Title: NCU03634, ABM domain-containing protein in Neurospora crassa

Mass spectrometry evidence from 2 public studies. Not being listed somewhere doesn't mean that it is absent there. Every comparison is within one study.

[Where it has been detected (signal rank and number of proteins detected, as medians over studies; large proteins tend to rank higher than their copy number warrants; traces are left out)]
- cultured cells; rank 1600 of 3600 (1 study)
- conidia; rank 1600 of 3600 (1 study)
- mycelium; rank 2100 of 3600 (1 study)